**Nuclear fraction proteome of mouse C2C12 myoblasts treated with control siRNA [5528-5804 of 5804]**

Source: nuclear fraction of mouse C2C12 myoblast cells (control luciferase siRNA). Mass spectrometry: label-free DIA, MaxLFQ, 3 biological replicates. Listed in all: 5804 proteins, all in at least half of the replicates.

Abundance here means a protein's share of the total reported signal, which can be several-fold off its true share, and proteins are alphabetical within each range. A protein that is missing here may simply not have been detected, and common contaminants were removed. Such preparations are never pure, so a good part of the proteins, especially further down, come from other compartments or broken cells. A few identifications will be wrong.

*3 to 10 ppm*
• Aars2 Alanine--tRNA ligase, mitochondrial | annotated in: mitochondrion
• Abhd4 (Lyso)-N-acylphosphatidylethanolamine lipase
• Abitram Protein Abitram | annotated in: nucleus and cell projection
• Abl2 Tyrosine-protein kinase ABL2 | annotated in: cytoplasm and cytoskeleton
• Abracl Costars family protein ABRACL
• Acad11 Acyl-CoA dehydrogenase family member 11 | annotated in: peroxisome and mitochondrion
• Acadsb Short/branched chain specific acyl-CoA dehydrogenase, mitochondrial | annotated in: mitochondrion
• Acot2 Acyl-coenzyme A thioesterase 2, mitochondrial | annotated in: mitochondrion
• Adck5 Uncharacterized aarF domain-containing protein kinase 5 | annotated in: membrane
• Adgrg6 Adhesion G-protein coupled receptor G6 | annotated in: cell membrane
• Aftph Aftiphilin | annotated in: cytoplasm and perinuclear region
• Akap17b A-kinase anchor protein 17B | annotated in: nucleus
• Alg2 Alpha-1,3/1,6-mannosyltransferase ALG2 | annotated in: endoplasmic reticulum
• Ammecr1l AMMECR1-like protein
• Antkmt Adenine nucleotide translocase lysine N-methyltransferase | annotated in: mitochondrion
• Armc9 LisH domain-containing protein ARMC9 | annotated in: cytoplasm and cytoskeleton
• Atp11a Phospholipid-transporting ATPase IH | annotated in: cell membrane and early endosome
• Axin1 Axin-1 | annotated in: cytoplasm and nucleus
• Bckdha 2-oxoisovalerate dehydrogenase subunit alpha, mitochondrial | annotated in: mitochondrion
• Bcl9l B-cell CLL/lymphoma 9-like protein | annotated in: nucleus
• Bmpr1a Bone morphogenetic protein receptor type-1A | annotated in: cell membrane and cell surface
• Bnip2 BCL2/adenovirus E1B 19 kDa protein-interacting protein 2 | annotated in: cytoplasm and perinuclear region
• Bpnt1 3'(2'),5'-bisphosphate nucleotidase 1
• Brap BRCA1-associated protein | annotated in: cytoplasm
• Brca2 Breast cancer type 2 susceptibility protein homolog | annotated in: nucleus and cytoplasm
• Btbd9 BTB/POZ domain-containing protein 9
• Bub1b Mitotic checkpoint serine/threonine-protein kinase BUB1 beta | annotated in: cytoplasm and nucleus
• Ca5b Carbonic anhydrase 5B, mitochondrial | annotated in: mitochondrion
• Cadm4 Cell adhesion molecule 4 | annotated in: membrane
• Casp7 Caspase-7 | annotated in: cytoplasm and cytosol
• Ccdc134 Coiled-coil domain-containing protein 134 | annotated in: endoplasmic reticulum and secreted
• Ccm2 Cerebral cavernous malformations protein 2 homolog | annotated in: cytoplasm
• Cdc42ep4 Cdc42 effector protein 4 | annotated in: endomembrane system and cytoplasm
• Cep250 Centrosome-associated protein CEP250 | annotated in: cytoplasm and perinuclear region
• Chchd1 Small ribosomal subunit protein mS37 | annotated in: mitochondrion and nucleus
• Cib1 Calcium and integrin-binding protein 1 | annotated in: membrane and cell membrane
• Clptm1l Lipid scramblase CLPTM1L | annotated in: endoplasmic reticulum
• Col4a1 Collagen alpha-1(IV) chain | annotated in: secreted and extracellular space
• Col6a2 Collagen alpha-2(VI) chain | annotated in: secreted and extracellular space
• Coq9 Ubiquinone biosynthesis protein COQ9, mitochondrial | annotated in: mitochondrion
• Crat Carnitine O-acetyltransferase | annotated in: endoplasmic reticulum and peroxisome
• Ctu1 Cytoplasmic tRNA 2-thiolation protein 1 | annotated in: cytoplasm
• Dcaf11 DDB1- and CUL4-associated factor 11
• Ddr2 Discoidin domain-containing receptor 2 | annotated in: cell membrane
• Ddx59 Probable ATP-dependent RNA helicase DDX59 | annotated in: cytoplasm and nucleus
• Dhrs13 Dehydrogenase/reductase SDR family member 13 | annotated in: secreted
• Dhrs3 Short-chain dehydrogenase/reductase 3 | annotated in: membrane
• Dnaja4 DnaJ homolog subfamily A member 4 | annotated in: membrane
• Dnase2 Deoxyribonuclease-2-alpha | annotated in: lysosome
• Dtnbp1 Dysbindin | annotated in: cytoplasm and cytoplasmic vesicle membrane
• Dtx2 Probable E3 ubiquitin-protein ligase DTX2 | annotated in: cytoplasm and nucleus
• Dvl1 Segment polarity protein dishevelled homolog DVL-1 | annotated in: cell membrane and cytoplasm
• Elp2 Elongator complex protein 2 | annotated in: cytoplasm and nucleus
• Eps8l2 Epidermal growth factor receptor kinase substrate 8-like protein 2 | annotated in: cytoplasm and cell projection
• Erbb2 Receptor tyrosine-protein kinase erbB-2 | annotated in: cell membrane and cell projection
• Ercc6l DNA excision repair protein ERCC-6-like | annotated in: chromosome and centromere
• Ergic2 Endoplasmic reticulum-Golgi intermediate compartment protein 2 | annotated in: endoplasmic reticulum and Golgi
• F11r Junctional adhesion molecule A | annotated in: cell junction and tight junction
• Fam171a1 Family with sequence similarity 171, member A1
• Fam193a Protein FAM193A
• Fbxo7 F-box only protein 7 | annotated in: cytoplasm and nucleus
• Fem1b Protein fem-1 homolog B | annotated in: cytoplasm and nucleus
• Fer Tyrosine-protein kinase Fer | annotated in: cytoplasm and cytoskeleton
• Fez2 Fasciculation and elongation protein zeta-2
• Fnbp1 Formin-binding protein 1 | annotated in: cytoplasm and cytoskeleton
• Foxj3 Forkhead box protein J3 | annotated in: nucleus
• Ftsj1 tRNA (cytidine(32)/guanosine(34)-2'-O)-methyltransferase | annotated in: cytoplasm and nucleus
• Furin Furin | annotated in: Golgi and cell membrane
• Gen1 Flap endonuclease GEN homolog 1 | annotated in: nucleus
• Gins1 DNA replication complex GINS protein PSF1 | annotated in: nucleus and chromosome
• Gins2 DNA replication complex GINS protein PSF2 | annotated in: nucleus and chromosome
• Gkap1 G kinase-anchoring protein 1 | annotated in: Golgi
• Gpam Glycerol-3-phosphate acyltransferase 1, mitochondrial | annotated in: mitochondrion
• Gpc6 Glypican-6 | annotated in: cell membrane and secreted
• H2ac21 Histone H2A type 2-B | annotated in: nucleus and chromosome
• Hagh Hydroxyacylglutathione hydrolase, mitochondrial | annotated in: mitochondrion and cytoplasm
• Haus3 HAUS augmin-like complex subunit 3 | annotated in: cytoplasm and cytoskeleton
• Heatr6 HEAT repeat-containing protein 6
• Hebp1 Heme-binding protein 1 | annotated in: cytoplasm
• Helb DNA helicase B | annotated in: nucleus and cytoplasm
• Hid1 Protein HID1 | annotated in: cytoplasm and Golgi
• Hook2 Protein Hook homolog 2 | annotated in: cytoplasm and cytoskeleton
• Hps5 BLOC-2 complex member HPS5 | annotated in: cytoplasm and cytosol
• Hsdl2 Hydroxysteroid dehydrogenase-like protein 2 | annotated in: peroxisome and mitochondrion
• Ibtk Inhibitor of Bruton tyrosine kinase | annotated in: cytoplasm and membrane
• Ift52 Intraflagellar transport protein 52 homolog | annotated in: cell projection and cilium
• Ift81 Intraflagellar transport protein 81 homolog | annotated in: cell projection and cilium
• Ikbkg NF-kappa-B essential modulator | annotated in: cytoplasm and nucleus
• Il13ra1 Interleukin-13 receptor subunit alpha-1 | annotated in: membrane
• Iqce IQ domain-containing protein E | annotated in: cell projection and cilium membrane
• Kdelr1 ER lumen protein-retaining receptor 1 | annotated in: Golgi and cytoplasmic vesicle
• Kdm6b Lysine-specific demethylase 6B | annotated in: nucleus
• Kiaa0319l Dyslexia-associated protein KIAA0319-like protein | annotated in: cytoplasmic granule membrane and Golgi
• Kif3b Kinesin-like protein KIF3B | annotated in: cytoplasm and cytoskeleton
• Klhdc4 Kelch domain-containing protein 4
• Klhl30 Kelch-like protein 30
• Krit1 Krev interaction trapped protein 1 | annotated in: cytoplasm and cytoskeleton
• Lmbrd1 Lysosomal cobalamin transport escort protein LMBD1 | annotated in: endoplasmic reticulum and lysosome
• Lrrc14 Leucine-rich repeat-containing protein 14 | annotated in: cytoplasm
• Lrrk1 Leucine-rich repeat serine/threonine-protein kinase 1 | annotated in: cytoplasm and cell membrane
• Lsm1 U6 snRNA-associated Sm-like protein LSm1 | annotated in: cytoplasm and p-body
• Ltbp1 Latent-transforming growth factor beta-binding protein 1 | annotated in: secreted and extracellular space
• Lxn Latexin | annotated in: cytoplasm
• Malsu1 Mitochondrial assembly of ribosomal large subunit protein 1 | annotated in: mitochondrion
• Mast3 Microtubule-associated serine/threonine-protein kinase 3 | annotated in: cytoplasm
• Mettl13 eEF1A lysine and N-terminal methyltransferase | annotated in: cytoplasm and nucleus
• Mex3a Mex3 RNA-binding family member A
• Mid1 E3 ubiquitin-protein ligase Midline-1 | annotated in: cytoplasm and cytoskeleton
• Mix23 Protein MIX23
• Mlkl Mixed lineage kinase domain-like protein | annotated in: cytoplasm and cell membrane
• Mon1b Vacuolar fusion protein MON1 homolog B
• Mri1 Methylthioribose-1-phosphate isomerase | annotated in: cytoplasm and nucleus
• Mrpl51 Large ribosomal subunit protein mL51 | annotated in: mitochondrion
• Mrtfb Myocardin-related transcription factor B | annotated in: nucleus
• Msantd2 Myb/SANT-like DNA-binding domain-containing protein 2
• Msh3 DNA mismatch repair protein Msh3
• Mtif2 Translation initiation factor IF-2, mitochondrial | annotated in: mitochondrion
• Mtmr9 Myotubularin-related protein 9 | annotated in: cytoplasm and cell projection
• Myo9a Unconventional myosin-IXa | annotated in: membrane and cytoplasm
• Naa20 N-alpha-acetyltransferase 20 | annotated in: cytoplasm and nucleus
• Nagpa N-acetylglucosamine-1-phosphodiester alpha-N-acetylglucosaminidase | annotated in: Golgi
• Nanp N-acylneuraminate-9-phosphatase
• Nav3 Neuron navigator 3 | annotated in: nucleus
• Ndst1 Bifunctional heparan sulfate N-deacetylase/N-sulfotransferase 1 | annotated in: Golgi
• Nectin2 Nectin-2 | annotated in: cell membrane
• Nek1 Serine/threonine-protein kinase Nek1 | annotated in: nucleus and cytoplasm
• Nfatc3 Nuclear factor of activated T-cells, cytoplasmic 3 | annotated in: cytoplasm and nucleus
• Nfu1 NFU1 iron-sulfur cluster scaffold homolog, mitochondrial | annotated in: mitochondrion and cytoplasm
• Npepl1 Probable aminopeptidase NPEPL1
• Nr2f6 Nuclear receptor subfamily 2 group F member 6 | annotated in: nucleus
• Nt5c 5'(3')-deoxyribonucleotidase, cytosolic type | annotated in: cytoplasm
• Obi1 ORC ubiquitin ligase 1 | annotated in: chromosome
• Ogfr Opioid growth factor receptor | annotated in: cytoplasm and nucleus
• Ormdl1 ORM1-like protein 1 | annotated in: endoplasmic reticulum
• Osgep tRNA N6-adenosine threonylcarbamoyltransferase | annotated in: cytoplasm and nucleus
• Parp4 Protein mono-ADP-ribosyltransferase PARP4 | annotated in: cytoplasm and nucleus
• Pars2 Probable proline--tRNA ligase, mitochondrial | annotated in: mitochondrion
• Pdpr Pyruvate dehydrogenase phosphatase regulatory subunit, mitochondrial | annotated in: mitochondrion
• Plekhf1 Pleckstrin homology domain-containing family F member 1 | annotated in: nucleus and cytoplasm
• Podxl Podocalyxin | annotated in: apical cell membrane and cell projection
• Pomt1 Protein O-mannosyl-transferase 1 | annotated in: endoplasmic reticulum
• Ppox Protoporphyrinogen oxidase | annotated in: mitochondrion
• Ppp1r13b Apoptosis-stimulating of p53 protein 1 | annotated in: cytoplasm and nucleus
• Ppt1 Palmitoyl-protein thioesterase 1 | annotated in: lysosome and secreted
• Ptgr2 Prostaglandin reductase 2 | annotated in: cytoplasm
• Ptgs2 Prostaglandin G/H synthase 2 | annotated in: microsome membrane and endoplasmic reticulum
• Ptprm Receptor-type tyrosine-protein phosphatase mu | annotated in: cell membrane
• Pycr1 Pyrroline-5-carboxylate reductase 1, mitochondrial | annotated in: mitochondrion
• Qtrt2 Queuine tRNA-ribosyltransferase accessory subunit 2 | annotated in: cytoplasm and mitochondrion
• Rad51 DNA repair protein RAD51 homolog 1 | annotated in: nucleus and cytoplasm
• Ralgapa1 Ral GTPase-activating protein subunit alpha-1 | annotated in: cytoplasm and nucleus
• Rapgef2 Rap guanine nucleotide exchange factor 2 | annotated in: cytoplasm and perinuclear region
• Rdh14 Retinol dehydrogenase 14
• Rela Transcription factor p65 | annotated in: nucleus and cytoplasm
• Renbp N-acylglucosamine 2-epimerase
• Retreg1 Reticulophagy regulator 1 | annotated in: Golgi and endoplasmic reticulum
• Rilpl1 RILP-like protein 1 | annotated in: cytoplasm and cytosol
• Riok1 Serine/threonine-protein kinase RIO1 | annotated in: cytoplasm and cytosol
• Ripk3 Receptor-interacting serine/threonine-protein kinase 3 | annotated in: cytoplasm and cytosol
• Rmc1 Regulator of MON1-CCZ1 complex | annotated in: lysosome and late endosome membrane
• Rnf149 E3 ubiquitin-protein ligase RNF149 | annotated in: membrane
• Rnf25 E3 ubiquitin-protein ligase RNF25 | annotated in: cytoplasm
• Rsrc2 Arginine/serine-rich coiled-coil protein 2
• Samd4b Protein Smaug homolog 2 | annotated in: cytoplasm and nucleus
• Scap Sterol regulatory element-binding protein cleavage-activating protein | annotated in: endoplasmic reticulum and Golgi
• Scrn3 Secernin-3
• Sdf2 Stromal cell-derived factor 2 | annotated in: secreted
• Sdf4 45 kDa calcium-binding protein | annotated in: Golgi
• Serac1 Protein SERAC1 | annotated in: mitochondrion and endoplasmic reticulum
• Serpine2 Glia-derived nexin | annotated in: secreted and extracellular space
• Setx Probable helicase senataxin | annotated in: nucleus and nucleoplasm
• Sipa1l2 Signal-induced proliferation-associated 1-like protein 2
• Ski Ski oncogene | annotated in: nucleus
• Slc10a7 Sodium/bile acid cotransporter 7 | annotated in: cell membrane and endoplasmic reticulum
• Slc25a17 Peroxisomal membrane protein PMP34 | annotated in: cytoplasm and peroxisome
• Slc27a1 Long-chain fatty acid transport protein 1 | annotated in: cell membrane and mitochondrion
• Slc35a3 UDP-N-acetylglucosamine transporter | annotated in: Golgi
• Slc4a8 Electroneutral sodium bicarbonate exchanger 1 | annotated in: cell membrane and apical cell membrane
• Slc7a6 Y+L amino acid transporter 2 | annotated in: cell membrane
• Slc7a6os Probable RNA polymerase II nuclear localization protein SLC7A6OS | annotated in: cytoplasm and nucleus
• Snap29 Synaptosomal-associated protein 29 | annotated in: cytoplasm and Golgi
• Snx8 Sorting nexin-8 | annotated in: early endosome membrane
• Sox4 Transcription factor SOX-4 | annotated in: nucleus
• Sphk1 Sphingosine kinase 1 | annotated in: cytoplasm and endosome membrane
• Spred1 Sprouty-related, EVH1 domain-containing protein 1 | annotated in: cell membrane and membrane
• Srp19 Signal recognition particle 19 kDa protein | annotated in: cytoplasm and nucleus
• Stard13 StAR-related lipid transfer protein 13 | annotated in: cytoplasm and membrane
• Stard3 StAR-related lipid transfer protein 3 | annotated in: late endosome membrane
• Stard3nl STARD3 N-terminal-like protein | annotated in: late endosome membrane
• Taco1 Translational activator of cytochrome c oxidase 1 | annotated in: mitochondrion
• Tango6 Transport and Golgi organization protein 6 homolog | annotated in: membrane
• Tbc1d19 TBC1 domain family, member 19
• Thap4 Peroxynitrite isomerase THAP4 | annotated in: cytoplasm and nucleus
• Thbd Thrombomodulin | annotated in: membrane
• Tiam1 Rho guanine nucleotide exchange factor TIAM1 | annotated in: cell junction and cell membrane
• Tmppe Transmembrane protein with metallophosphoesterase domain
• Tnfrsf23 Tumor necrosis factor receptor superfamily member 23 | annotated in: cell membrane
• Tor1a Torsin-1A | annotated in: endoplasmic reticulum and nucleus
• Tpgs2 Tubulin polyglutamylase complex subunit 2 | annotated in: cytoplasm and cytoskeleton
• Traf3ip1 TRAF3-interacting protein 1 | annotated in: cytoplasm and cytoskeleton
• Trappc11 Trafficking protein particle complex subunit 11 | annotated in: Golgi
• Trmt61a tRNA (adenine(58)-N(1))-methyltransferase catalytic subunit TRMT61A | annotated in: nucleus
• Tsc1 Hamartin | annotated in: lysosome and cytoplasm
• Ttc5 Tetratricopeptide repeat protein 5 | annotated in: nucleus and cytoplasm
• Ttc7b Tetratricopeptide repeat protein 7B | annotated in: cytoplasm and cytosol
• Tusc1 Tumor suppressor candidate gene 1 protein homolog
• Tut4 Terminal uridylyltransferase 4 | annotated in: nucleus and cytoplasm
• Txn2 Thioredoxin, mitochondrial | annotated in: mitochondrion
• Tyw1 S-adenosyl-L-methionine-dependent tRNA 4-demethylwyosine synthase TYW1
• Ube2a Ubiquitin-conjugating enzyme E2 A | annotated in: late endosome and lysosome
• Ube2v1 Ubiquitin-conjugating enzyme E2 variant 1 | annotated in: nucleus
• Ugt1a6 UDP-glucuronosyltransferase 1A6 | annotated in: microsome and endoplasmic reticulum
• Unk RING finger protein unkempt homolog | annotated in: cytoplasm
• Upp1 Uridine phosphorylase 1
• Usp1 Ubiquitin carboxyl-terminal hydrolase 1 | annotated in: nucleus
• Uvssa UV-stimulated scaffold protein A | annotated in: chromosome
• Wdr62 WD repeat-containing protein 62 | annotated in: nucleus and cytoplasm
• Wee1 Wee1-like protein kinase | annotated in: nucleus
• Zbtb14 Zinc finger and BTB domain-containing protein 14 | annotated in: nucleus
• Zfp64 Zinc finger protein 64 | annotated in: nucleus
• Zfyve1 Zinc finger FYVE domain-containing protein 1 | annotated in: Golgi and endoplasmic reticulum
• Zmat3 Zinc finger matrin-type protein 3 | annotated in: nucleus and nucleolus

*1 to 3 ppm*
• Acp2 Lysosomal acid phosphatase | annotated in: lysosome
• Adat3 Probable inactive tRNA-specific adenosine deaminase-like protein 3
• Ankrd33b Ankyrin repeat domain-containing protein 33B
• Ap5b1 AP-5 complex subunit beta-1
• Arhgap12 Rho GTPase-activating protein 12
• Arhgef25 Rho guanine nucleotide exchange factor 25 | annotated in: cytoplasm and myofibril
• Cby1 Protein chibby homolog 1 | annotated in: nucleus and cytoplasm
• Ccdc8 Coiled-coil domain-containing protein 8 homolog | annotated in: cytoplasm and cytoskeleton
• Ccnd3 G1/S-specific cyclin-D3 | annotated in: nucleus and cytoplasm
• Cdc42ep2 Cdc42 effector protein 2 | annotated in: endomembrane system and cytoplasm
• Chst14 Carbohydrate sulfotransferase 14 | annotated in: Golgi
• Cnep1r1 Nuclear envelope phosphatase-regulatory subunit 1 | annotated in: nucleus and cytoplasm
• Cog8 Conserved oligomeric Golgi complex subunit 8 | annotated in: Golgi
• Dcbld2 Discoidin, CUB and LCCL domain-containing protein 2 | annotated in: membrane
• Dhdds Dehydrodolichyl diphosphate synthase complex subunit Dhdds | annotated in: endoplasmic reticulum
• Dvl3 Segment polarity protein dishevelled homolog DVL-3 | annotated in: cytoplasm
• Dynap Dynactin-associated protein
• Dync2li1 Cytoplasmic dynein 2 light intermediate chain 1 | annotated in: cytoplasm and cell projection
• Efcab7 EF-hand calcium-binding domain-containing protein 7 | annotated in: cell projection and cilium membrane
• F2r Proteinase-activated receptor 1 | annotated in: cell membrane
• Fam118b Protein FAM118B | annotated in: nucleus and cajal body
• Fbxl7 F-box/LRR-repeat protein 7 | annotated in: cytoplasm and cytoskeleton
• Fbxl8 F-box/LRR-repeat protein 8
• Fmo1 Flavin-containing monooxygenase 1 | annotated in: endoplasmic reticulum
• Gatb Glutamyl-tRNA(Gln) amidotransferase subunit B, mitochondrial | annotated in: mitochondrion
• Ggnbp2 Gametogenetin-binding protein 2 | annotated in: cytoplasmic vesicle
• Gtpbp8 GTP-binding protein 8
• Hus1 Checkpoint protein HUS1 | annotated in: nucleus and cytoplasm
• Il1rn Interleukin-1 receptor antagonist protein | annotated in: secreted and cytoplasm
• Mapk7 Mitogen-activated protein kinase 7 | annotated in: cytoplasm and nucleus
• Mapkap1 Target of rapamycin complex 2 subunit MAPKAP1 | annotated in: cell membrane and endoplasmic reticulum
• Met Hepatocyte growth factor receptor | annotated in: membrane
• Mmaa Methylmalonic aciduria type A homolog, mitochondrial | annotated in: mitochondrion and cytoplasm
• Mocs2 Molybdopterin synthase catalytic subunit | annotated in: cytoplasm and cytosol
• Nadk2 NAD kinase 2, mitochondrial | annotated in: mitochondrion
• Nphp1 Nephrocystin-1 | annotated in: cell junction and adherens junction
• Nphp4 Nephrocystin-4 | annotated in: cytoplasm and cytoskeleton
• Olfml2b Olfactomedin-like protein 2B | annotated in: secreted
• Paox Peroxisomal N(1)-acetyl-spermine/spermidine oxidase | annotated in: peroxisome and cytoplasm
• Pnpla7 Patatin-like phospholipase domain-containing protein 7 | annotated in: endoplasmic reticulum and lipid droplet
• Q8K039 Uncharacterized protein KIAA1143 homolog
• Qrsl1 Glutamyl-tRNA(Gln) amidotransferase subunit A, mitochondrial | annotated in: mitochondrion
• Rcc1l RCC1-like G exchanging factor-like protein | annotated in: mitochondrion
• Recql ATP-dependent DNA helicase Q1 | annotated in: nucleus
• S100a13 Protein S100-A13 | annotated in: cytoplasm and secreted
• Sall2 Sal-like protein 2 | annotated in: nucleus
• Syn1 Synapsin-1 | annotated in: synapse and Golgi
• Szrd1 SUZ RNA-binding domain-containing
• Tmc6 Transmembrane channel-like protein 6 | annotated in: endoplasmic reticulum
• Tmco6 Transmembrane and coiled-coil domain-containing protein 6 | annotated in: membrane
• Tmem132a Transmembrane protein 132A | annotated in: Golgi and endoplasmic reticulum
• Ttc19 Tetratricopeptide repeat protein 19, mitochondrial | annotated in: mitochondrion
• Vps37a Vacuolar protein sorting-associated protein 37A | annotated in: late endosome membrane and nucleus
• Washc3 WASH complex subunit 3 | annotated in: early endosome
• Wdr37 WD repeat-containing protein 37 | annotated in: cytoplasm and nucleus